## At2g45070, Protein transport protein Sec61 subunit beta, Arabidopsis thaliana [P38389]

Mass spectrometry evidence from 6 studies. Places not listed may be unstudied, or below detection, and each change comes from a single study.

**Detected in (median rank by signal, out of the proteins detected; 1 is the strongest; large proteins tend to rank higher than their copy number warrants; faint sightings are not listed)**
  whole plant: no. 1800 of 4600 (3 studies, 750 to 5700)
  mature pollen: no. 2300 of 3700 (1 study)

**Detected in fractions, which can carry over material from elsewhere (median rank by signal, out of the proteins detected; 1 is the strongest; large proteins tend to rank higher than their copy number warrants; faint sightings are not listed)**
  root, plasma membrane: no. 1200 of 4800 (1 study)

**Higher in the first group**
  pNHP1 line vs wild type [leaves of 28-day-old Arabidopsis thaliana plants]: 2.8× (n=3)
  pNHP2 line vs wild type [leaves of 28-day-old Arabidopsis thaliana plants]: 3.3× (n=3)